Cricetulus griseus I79_015809 (3-hydroxy-3-methylglutaryl-coenzyme A reductase)

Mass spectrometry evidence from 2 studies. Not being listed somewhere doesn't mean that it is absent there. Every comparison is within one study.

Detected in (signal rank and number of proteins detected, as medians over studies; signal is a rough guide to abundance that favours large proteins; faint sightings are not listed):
• CHO-K1GS cells  rank 220 of 4700 (1 study)
• CHO-K1 cells  rank 2000 of 3000 (1 study)

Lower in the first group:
• non-antibody-producing CHO-K1GS cells grown in shake-flask culture | stationary phase (168 h) vs exponential growth phase (96 h) | quantified only in Exponential (n=4)